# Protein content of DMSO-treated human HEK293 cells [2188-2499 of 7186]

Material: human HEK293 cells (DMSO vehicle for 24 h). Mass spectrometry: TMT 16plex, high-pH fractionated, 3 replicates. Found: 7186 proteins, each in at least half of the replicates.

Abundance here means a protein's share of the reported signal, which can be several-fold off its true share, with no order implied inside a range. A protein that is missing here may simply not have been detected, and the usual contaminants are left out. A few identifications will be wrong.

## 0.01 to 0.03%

| gene | accession | protein |
| --- | --- | --- |
| AACS | Q86V21 | Acetoacetyl-CoA synthetase |
| AASDHPPT | Q9NRN7 | L-aminoadipate-semialdehyde dehydrogenase-phosphopantetheinyl transferase |
| AATF | Q9NY61 | Protein AATF |
| ABCB10 | Q9NRK6 | ATP-binding cassette sub-family B member 10, mitochondrial |
| ABCC4 | O15439 | ATP-binding cassette sub-family C member 4 |
| ABLIM1 | O14639 | Actin-binding LIM protein 1 |
| ABT1 | Q9ULW3 | Activator of basal transcription 1 |
| ACOT9 | Q9Y305 | Acyl-coenzyme A thioesterase 9, mitochondrial |
| ACTR10 | Q9NZ32 | Actin-related protein 10 |
| ADAMTS1 | Q9UHI8 | A disintegrin and metalloproteinase with thrombospondin motifs 1 |
| ADD1 | P35611 | Alpha-adducin |
| ADD3 | Q9UEY8 | Gamma-adducin |
| ALDH6A1 | Q02252 | Methylmalonate-semialdehyde/malonate-semialdehyde dehydrogenase [acylating], mitochondrial |
| ANAPC2 | Q9UJX6 | Anaphase-promoting complex subunit 2 |
| ANKRD17 | O75179 | Ankyrin repeat domain-containing protein 17 |
| ANKRD28 | O15084 | Serine/threonine-protein phosphatase 6 regulatory ankyrin repeat subunit A |
| ANKS1A | Q92625 | Ankyrin repeat and SAM domain-containing protein 1A |
| ANKZF1 | Q9H8Y5 | tRNA endonuclease ANKZF1 |
| APPL2 | Q8NEU8 | DCC-interacting protein 13-beta |
| ARFIP1 | P53367 | Arfaptin-1 |
| ARHGAP21 | Q5T5U3 | Rho GTPase-activating protein 21 |
| ARHGEF18 | Q6ZSZ5 | Rho guanine nucleotide exchange factor 18 |
| ARHGEF7 | Q14155 | Rho guanine nucleotide exchange factor 7 |
| ARID2 | Q68CP9 | AT-rich interactive domain-containing protein 2 |
| ARMC8 | Q8IUR7 | Armadillo repeat-containing protein 8 |
| ARMT1 | Q9H993 | Damage-control phosphatase ARMT1 |
| AS3MT | Q9HBK9 | Arsenite methyltransferase |
| ASAH1 | Q13510 | Acid ceramidase |
| ATAD3A | Q9NVI7 | ATPase family AAA domain-containing protein 3A |
| ATG2B | Q96BY7 | Autophagy-related protein 2 homolog B |
| ATP11C | Q8NB49 | Phospholipid-transporting ATPase IG |
| ATP1B1 | P05026 | Sodium/potassium-transporting ATPase subunit beta-1 |
| ATP6V1H | Q9UI12 | V-type proton ATPase subunit H |
| BARGIN | Q6ZT62 | Bargin |
| BCAT2 | O15382 | Branched-chain-amino-acid aminotransferase, mitochondrial |
| BRAP | Q7Z569 | BRCA1-associated protein |
| BRD3 | Q15059 | Bromodomain-containing protein 3 |
| CAMK1 | Q14012 | Calcium/calmodulin-dependent protein kinase type 1 |
| CAPNS1 | P04632 | Calpain small subunit 1 |
| CASP8 | Q14790 | Caspase-8 |
| CCNB1 | P14635 | G2/mitotic-specific cyclin-B1 |
| CD59 | P13987 | CD59 glycoprotein |
| CDC16 | Q13042 | Cell division cycle protein 16 homolog |
| CDC23 | Q9UJX2 | Cell division cycle protein 23 homolog |
| CDK16 | Q00536 | Cyclin-dependent kinase 16 |
| CDK2 | P24941 | Cyclin-dependent kinase 2 |
| CDK5 | Q00535 | Cyclin-dependent kinase 5 |
| CDKN2AIP | Q9NXV6 | CDKN2A-interacting protein |
| CELF1 | Q92879 | CUGBP Elav-like family member 1 |
| CENPV | Q7Z7K6 | Centromere protein V |
| CEP131 | Q9UPN4 | Centrosomal protein of 131 kDa |
| CEP97 | Q8IW35 | Centrosomal protein of 97 kDa |
| CETN2 | P41208 | Centrin-2 |
| CFDP1 | Q9UEE9 | Craniofacial development protein 1 |
| CFL2 | Q9Y281 | Cofilin-2 |
| CHD3 | Q12873 | Chromodomain-helicase-DNA-binding protein 3 |
| CHEK2 | O96017 | Serine/threonine-protein kinase Chk2 |
| CHMP2A | O43633 | Charged multivesicular body protein 2a |
| CLPP | Q16740 | ATP-dependent Clp protease proteolytic subunit, mitochondrial |
| CNN2 | Q99439 | Calponin-2 |
| CNOT2 | Q9NZN8 | CCR4-NOT transcription complex subunit 2 |
| COPE | O14579 | Coatomer subunit epsilon |
| CPNE1 | Q99829 | Copine-1 |
| CRK | P46108 | Adapter molecule crk |
| CRTAP | O75718 | Cartilage-associated protein |
| CRYZL1 | O95825 | Quinone oxidoreductase-like protein 1 |
| CSNK1E | P49674 | Casein kinase I isoform epsilon |
| CTCF | P49711 | Transcriptional repressor CTCF |
| CTPS2 | Q9NRF8 | CTP synthase 2 |
| CTSA | P10619 | Lysosomal protective protein |
| CYB5B | O43169 | Cytochrome b5 type B |
| CYB5R1 | Q9UHQ9 | NADH-cytochrome b5 reductase 1 |
| CYP51A1 | Q16850 | Lanosterol 14-alpha demethylase |
| CYRIB | Q9NUQ9 | CYFIP-related Rac1 interactor B |
| DCAF8 | Q5TAQ9 | DDB1- and CUL4-associated factor 8 |
| DCUN1D1 | Q96GG9 | DCN1-like protein 1 |
| DDX47 | Q9H0S4 | Probable ATP-dependent RNA helicase DDX47 |
| DDX56 | Q9NY93 | Probable ATP-dependent RNA helicase DDX56 |
| DFFA | O00273 | DNA fragmentation factor subunit alpha |
| DHRS4 | Q9BTZ2 | Dehydrogenase/reductase SDR family member 4 |
| DNAJC1 | Q96KC8 | DnaJ homolog subfamily C member 1 |
| DPF2 | Q92785 | Zinc finger protein ubi-d4 |
| DPP9 | Q86TI2 | Dipeptidyl peptidase 9 |
| DTNA | Q9Y4J8 | Dystrobrevin alpha |
| ECE1 | P42892 | Endothelin-converting enzyme 1 |
| ELP2 | Q6IA86 | Elongator complex protein 2 |
| EMG1 | Q92979 | Ribosomal RNA small subunit methyltransferase NEP1 |
| EP400 | Q96L91 | E1A-binding protein p400 |
| EPHA7 | Q15375 | Ephrin type-A receptor 7 |
| ERCC2 | P18074 | General transcription and DNA repair factor IIH helicase subunit XPD |
| ERCC4 | Q92889 | DNA repair endonuclease XPF |
| ERLEC1 | Q96DZ1 | Endoplasmic reticulum lectin 1 |
| EXOC6 | Q8TAG9 | Exocyst complex component 6 |
| F11R | Q9Y624 | Junctional adhesion molecule A |
| FAM107B | Q9H098 | Protein FAM107B |
| FAM136A | Q96C01 | Protein FAM136A |
| FKBP9 | O95302 | Peptidyl-prolyl cis-trans isomerase FKBP9 |
| GATAD2B | Q8WXI9 | Transcriptional repressor p66-beta |
| GGA1 | Q9UJY5 | ADP-ribosylation factor-binding protein GGA1 |
| GMFB | P60983 | Glia maturation factor beta |
| GNA13 | Q14344 | Guanine nucleotide-binding protein subunit alpha-13 |
| GNE | Q9Y223 | Bifunctional UDP-N-acetylglucosamine 2-epimerase/N-acetylmannosamine kinase |
| GOLPH3 | Q9H4A6 | Golgi phosphoprotein 3 |
| GPATCH1 | Q9BRR8 | G patch domain-containing protein 1 |
| GRK2 | P25098 | Beta-adrenergic receptor kinase 1 |
| GSK3B | P49841 | Glycogen synthase kinase-3 beta |
| GTSE1 | Q9NYZ3 | G2 and S phase-expressed protein 1 |
| GUK1 | Q16774 | Guanylate kinase |
| HDDC2 | Q7Z4H3 | 5'-deoxynucleotidase HDDC2 |
| HECTD4 | Q9Y4D8 | Probable E3 ubiquitin-protein ligase HECTD4 |
| HERC4 | Q5GLZ8 | Probable E3 ubiquitin-protein ligase HERC4 |
| HIRIP3 | Q9BW71 | HIRA-interacting protein 3 |
| HK2 | P52789 | Hexokinase-2 |
| HLA-C | P10321 | HLA class I histocompatibility antigen, C alpha chain |
| HMBS | P08397 | Porphobilinogen deaminase |
| IFI16 | Q16666 | Gamma-interferon-inducible protein 16 |
| IFT74 | Q96LB3 | Intraflagellar transport protein 74 homolog |
| IFT81 | Q8WYA0 | Intraflagellar transport protein 81 homolog |
| IKBKB | O14920 | Inhibitor of nuclear factor kappa-B kinase subunit beta |
| ILVBL | A1L0T0 | 2-hydroxyacyl-CoA lyase 2 |
| INF2 | Q27J81 | Inverted formin-2 |
| INTS7 | Q9NVH2 | Integrator complex subunit 7 |
| IPO11 | Q9UI26 | Importin-11 |
| ISOC1 | Q96CN7 | Isochorismatase domain-containing protein 1 |
| ISYNA1 | Q9NPH2 | Inositol-3-phosphate synthase 1 |
| ITPRID2 | P28290 | Protein ITPRID2 |
| KAT7 | O95251 | Histone acetyltransferase KAT7 |
| KDM2A | Q9Y2K7 | Lysine-specific demethylase 2A |
| KDM5C | P41229 | Lysine-specific demethylase 5C |
| KDSR | Q06136 | 3-ketodihydrosphingosine reductase |
| KIF22 | Q14807 | Kinesin-like protein KIF22 |
| KIF3A | Q9Y496 | Kinesin-like protein KIF3A |
| KIN | O60870 | DNA/RNA-binding protein KIN17 |
| LACTB2 | Q53H82 | Endoribonuclease LACTB2 |
| LAMP1 | P11279 | Lysosome-associated membrane glycoprotein 1 |
| LANCL2 | Q9NS86 | LanC-like protein 2 |
| LENG8 | Q96PV6 | Leukocyte receptor cluster member 8 |
| LGALS3 | P17931 | Galectin-3 |
| LGALS3BP | Q08380 | Galectin-3-binding protein |
| LIG4 | P49917 | DNA ligase 4 |
| LNPEP | Q9UIQ6 | Leucyl-cystinyl aminopeptidase |
| LSG1 | Q9H089 | Large subunit GTPase 1 homolog |
| LUC7L | Q9NQ29 | Putative RNA-binding protein Luc7-like 1 |
| LYPLA2 | O95372 | Acyl-protein thioesterase 2 |
| LZTFL1 | Q9NQ48 | Leucine zipper transcription factor-like protein 1 |
| MAP2K3 | P46734 | Dual specificity mitogen-activated protein kinase kinase 3 |
| MAP2K4 | P45985 | Dual specificity mitogen-activated protein kinase kinase 4 |
| MAPK14 | Q16539 | Mitogen-activated protein kinase 14 |
| MBD3 | O95983 | Methyl-CpG-binding domain protein 3 |
| MEPCE | Q7L2J0 | 7SK snRNA methylphosphate capping enzyme |
| MGME1 | Q9BQP7 | Mitochondrial genome maintenance exonuclease 1 |
| MIA2 | Q96PC5 | Melanoma inhibitory activity protein 2 |
| MINPP1 | Q9UNW1 | Multiple inositol polyphosphate phosphatase 1 |
| MRPL11 | Q9Y3B7 | Large ribosomal subunit protein uL11m |
| MRPL39 | Q9NYK5 | Large ribosomal subunit protein mL39 |
| MT-CO2 | P00403 | Cytochrome c oxidase subunit 2 |
| MTCH1 | Q9NZJ7 | Mitochondrial carrier homolog 1 |
| MTIF2 | P46199 | Translation initiation factor IF-2, mitochondrial |
| MTR | Q99707 | Methionine synthase |
| MYDGF | Q969H8 | Myeloid-derived growth factor |
| MYO1E | Q12965 | Unconventional myosin-Ie |
| NAA16 | Q6N069 | N-alpha-acetyltransferase 16, NatA auxiliary subunit |
| NAGK | Q9UJ70 | N-acetyl-D-glucosamine kinase |
| NCOA5 | Q9HCD5 | Nuclear receptor coactivator 5 |
| NCOR1 | O75376 | Nuclear receptor corepressor 1 |
| NDC1 | Q9BTX1 | Nucleoporin NDC1 |
| NDUFAF2 | Q8N183 | NADH dehydrogenase [ubiquinone] 1 alpha subcomplex assembly factor 2 |
| NDUFV2 | P19404 | NADH dehydrogenase [ubiquinone] flavoprotein 2, mitochondrial |
| NECTIN2 | Q92692 | Nectin-2 |
| NEDD4L | Q96PU5 | E3 ubiquitin-protein ligase NEDD4-like |
| NELFB | Q8WX92 | Negative elongation factor B |
| NEXN | Q0ZGT2 | Nexilin |
| NIBAN1 | Q9BZQ8 | Protein Niban 1 |
| NIPSNAP1 | Q9BPW8 | Protein NipSnap homolog 1 |
| NIPSNAP3A | Q9UFN0 | Protein NipSnap homolog 3A |
| NIT2 | Q9NQR4 | Omega-amidase NIT2 |
| NOL9 | Q5SY16 | Polynucleotide 5'-hydroxyl-kinase NOL9 |
| NPC1 | O15118 | NPC intracellular cholesterol transporter 1 |
| NUBP1 | P53384 | Cytosolic Fe-S cluster assembly factor NUBP1 |
| NUDCD1 | Q96RS6 | NudC domain-containing protein 1 |
| NUDCD3 | Q8IVD9 | NudC domain-containing protein 3 |
| NUP42 | O15504 | Nucleoporin NUP42 |
| NUP58 | Q9BVL2 | Nucleoporin p58/p45 |
| NUSAP1 | Q9BXS6 | Nucleolar and spindle-associated protein 1 |
| NUTF2 | P61970 | Nuclear transport factor 2 |
| OCIAD2 | Q56VL3 | OCIA domain-containing protein 2 |
| OCLN | Q16625 | Occludin |
| OGFOD1 | Q8N543 | Prolyl 3-hydroxylase OGFOD1 |
| OPTN | Q96CV9 | Optineurin |
| OS9 | Q13438 | Protein OS-9 |
| PACS1 | Q6VY07 | Phosphofurin acidic cluster sorting protein 1 |
| PAFAH1B3 | Q15102 | Platelet-activating factor acetylhydrolase IB subunit alpha1 |
| PAK1 | Q13153 | Serine/threonine-protein kinase PAK 1 |
| PAK1IP1 | Q9NWT1 | p21-activated protein kinase-interacting protein 1 |
| PATL1 | Q86TB9 | Protein PAT1 homolog 1 |
| PBXIP1 | Q96AQ6 | Pre-B-cell leukemia transcription factor-interacting protein 1 |
| PCF11 | O94913 | Pre-mRNA cleavage complex 2 protein Pcf11 |
| PDLIM7 | Q9NR12 | PDZ and LIM domain protein 7 |
| PFN2 | C9J0J7 | Profilin |
| PGRMC1 | O00264 | Membrane-associated progesterone receptor component 1 |
| PIP4K2C | Q8TBX8 | Phosphatidylinositol 5-phosphate 4-kinase type-2 gamma |
| PLK1 | P53350 | Serine/threonine-protein kinase PLK1 |
| PLOD3 | O60568 | Multifunctional procollagen lysine hydroxylase and glycosyltransferase LH3 |
| PMM2 | O15305 | Phosphomannomutase 2 |
| POLD3 | Q15054 | DNA polymerase delta subunit 3 |
| PPAN | Q9NQ55 | Suppressor of SWI4 1 homolog |
| PPIH | O43447 | Peptidyl-prolyl cis-trans isomerase H |
| PPM1B | O75688 | Protein phosphatase 1B |
| PPP1R21 | Q6ZMI0 | Protein phosphatase 1 regulatory subunit 21 |
| PPP1R9B | Q96SB3 | Neurabin-2 |
| PPP6R1 | Q9UPN7 | Serine/threonine-protein phosphatase 6 regulatory subunit 1 |
| PPT1 | P50897 | Palmitoyl-protein thioesterase 1 |
| PRIM1 | P49642 | DNA primase small subunit |
| PRKAG1 | P54619 | 5'-AMP-activated protein kinase subunit gamma-1 |
| PRKCD | Q05655 | Protein kinase C delta type |
| PRRC1 | Q96M27 | Protein PRRC1 |
| PSMD9 | O00233 | 26S proteasome non-ATPase regulatory subunit 9 |
| PTCD1 | O75127 | Pentatricopeptide repeat-containing protein 1, mitochondrial |
| PTGFRN | Q9P2B2 | Prostaglandin F2 receptor negative regulator |
| PTMA | P06454 | Prothymosin alpha |
| PTPA | Q15257 | Serine/threonine-protein phosphatase 2A activator |
| PTPN1 | P18031 | Tyrosine-protein phosphatase non-receptor type 1 |
| PTPN9 | P43378 | Tyrosine-protein phosphatase non-receptor type 9 |
| PTPRF | P10586 | Receptor-type tyrosine-protein phosphatase F |
| PURA | Q00577 | Transcriptional activator protein Pur-alpha |
| QNG1 | Q5T6V5 | Queuosine 5'-phosphate N-glycosylase/hydrolase |
| RAB18 | Q9NP72 | Ras-related protein Rab-18 |
| RAB21 | Q9UL25 | Ras-related protein Rab-21 |
| RAB4A | P20338 | Ras-related protein Rab-4A |
| RALGAPA1 | Q6GYQ0 | Ral GTPase-activating protein subunit alpha-1 |
| RAP1GDS1 | P52306 | Rap1 GTPase-GDP dissociation stimulator 1 |
| RBM6 | P78332 | RNA-binding protein 6 |
| RBM8A | Q9Y5S9 | RNA-binding protein 8A |
| RCOR1 | Q9UKL0 | REST corepressor 1 |
| RFC3 | P40938 | Replication factor C subunit 3 |
| RIC8A | Q9NPQ8 | Chaperone Ric-8A |
| RNF214 | Q8ND24 | RING finger protein 214 |
| RNGTT | O60942 | mRNA-capping enzyme |
| RPF2 | Q9H7B2 | Ribosome production factor 2 homolog |
| RPL22 | P35268 | Large ribosomal subunit protein eL22 |
| RPLP2 | P05387 | Large ribosomal subunit protein P2 |
| RPS23 | P62266 | Small ribosomal subunit protein uS12 |
| RUFY1 | Q96T51 | RUN and FYVE domain-containing protein 1 |
| SAMD4B | Q5PRF9 | Protein Smaug homolog 2 |
| SBNO1 | A3KN83 | Protein strawberry notch homolog 1 |
| SCAF4 | O95104 | SR-related and CTD-associated factor 4 |
| SEC61A1 | P61619 | Protein transport protein Sec61 subunit alpha isoform 1 |
| SF3B6 | Q9Y3B4 | Splicing factor 3B subunit 6 |
| SFN | P31947 | 14-3-3 protein sigma |
| SH3KBP1 | Q96B97 | SH3 domain-containing kinase-binding protein 1 |
| SHMT1 | P34896 | Serine hydroxymethyltransferase, cytosolic |
| SMAD2 | Q15796 | Mothers against decapentaplegic homolog 2 |
| SMAP | O00193 | Small acidic protein |
| SMARCAD1 | Q9H4L7 | SWI/SNF-related matrix-associated actin-dependent regulator of chromatin subfamily A containing DEAD/H box 1 |
| SMC5 | Q8IY18 | Structural maintenance of chromosomes protein 5 |
| SMG1 | Q96Q15 | Serine/threonine-protein kinase SMG1 |
| SMG6 | Q86US8 | Telomerase-binding protein EST1A |
| SMN1 | Q16637 | Survival motor neuron protein |
| SNAP23 | O00161 | Synaptosomal-associated protein 23 |
| SNAP29 | O95721 | Synaptosomal-associated protein 29 |
| SNRPD3 | P62318 | Small nuclear ribonucleoprotein Sm D3 |
| SNX1 | Q13596 | Sorting nexin-1 |
| SNX27 | Q96L92 | Sorting nexin-27 |
| SPATS2L | Q9NUQ6 | SPATS2-like protein |
| SPC25 | Q9HBM1 | Kinetochore protein Spc25 |
| SPIN1 | Q9Y657 | Spindlin-1 |
| SRPRB | Q9Y5M8 | Signal recognition particle receptor subunit beta |
| SRSF11 | Q05519 | Serine/arginine-rich splicing factor 11 |
| STAM | Q92783 | Signal transducing adapter molecule 1 |
| STIM1 | Q13586 | Stromal interaction molecule 1 |
| STK24 | Q9Y6E0 | Serine/threonine-protein kinase 24 |
| STK26 | Q9P289 | Serine/threonine-protein kinase 26 |
| SUCLG1 | P53597 | Succinate--CoA ligase [ADP/GDP-forming] subunit alpha, mitochondrial |
| SURF6 | O75683 | Surfeit locus protein 6 |
| TAB1 | Q15750 | TGF-beta-activated kinase 1 and MAP3K7-binding protein 1 |
| TARBP1 | Q13395 | tRNA (guanosine(18)-2'-O)-methyltransferase TARBP1 |
| TARS3 | A2RTX5 | Threonine--tRNA ligase 2, cytoplasmic |
| TBRG4 | Q969Z0 | FAST kinase domain-containing protein 4 |
| TCEAL4 | Q96EI5 | Transcription elongation factor A protein-like 4 |
| THUMPD3 | Q9BV44 | tRNA (guanine(6)-N(2))-methyltransferase THUMP3 |
| THYN1 | Q9P016 | Thymocyte nuclear protein 1 |
| TIMM13 | Q9Y5L4 | Mitochondrial import inner membrane translocase subunit Tim13 |
| TLK2 | Q86UE8 | Serine/threonine-protein kinase tousled-like 2 |
| TOPBP1 | Q92547 | DNA topoisomerase 2-binding protein 1 |
| TOR1AIP2 | Q8NFQ8 | Torsin-1A-interacting protein 2 |
| TRAPPC11 | Q7Z392 | Trafficking protein particle complex subunit 11 |
| TRAPPC8 | Q9Y2L5 | Trafficking protein particle complex subunit 8 |
| TRMT2A | Q8IZ69 | tRNA (uracil-5-)-methyltransferase homolog A |
| TSG101 | Q99816 | Tumor susceptibility gene 101 protein |
| TUBGCP3 | Q96CW5 | Gamma-tubulin complex component 3 |
| TYMS | P04818 | Thymidylate synthase |
| UBE4A | Q14139 | Ubiquitin conjugation factor E4 A |
| UBR1 | Q8IWV7 | E3 ubiquitin-protein ligase UBR1 |
| UBXN7 | O94888 | UBX domain-containing protein 7 |
| UQCRB | P14927 | Cytochrome b-c1 complex subunit 7 |
| URB2 | Q14146 | Unhealthy ribosome biogenesis protein 2 homolog |
| USP34 | Q70CQ2 | Ubiquitin carboxyl-terminal hydrolase 34 |
| USP8 | P40818 | Ubiquitin carboxyl-terminal hydrolase 8 |
| UTP25 | Q68CQ4 | U3 small nucleolar RNA-associated protein 25 homolog |
| VAMP7 | P51809 | Vesicle-associated membrane protein 7 |
| VAPB | O95292 | Vesicle-associated membrane protein-associated protein B/C |
| VCAN | P13611 | Versican core protein |
| VPS11 | Q9H270 | Vacuolar protein sorting-associated protein 11 homolog |
| VPS50 | Q96JG6 | Syndetin |
| WDR46 | O15213 | WD repeat-containing protein 46 |
| WDR48 | Q8TAF3 | WD repeat-containing protein 48 |
| WDR62 | O43379 | WD repeat-containing protein 62 |
| XPO4 | Q9C0E2 | Exportin-4 |
| XRCC4 | Q13426 | DNA repair protein XRCC4 |
| ZC3H7A | Q8IWR0 | Zinc finger CCCH domain-containing protein 7A |
| ZNF451 | Q9Y4E5 | E3 SUMO-protein ligase ZNF451 |
| ZNF512 | Q96ME7 | Zinc finger protein 512 |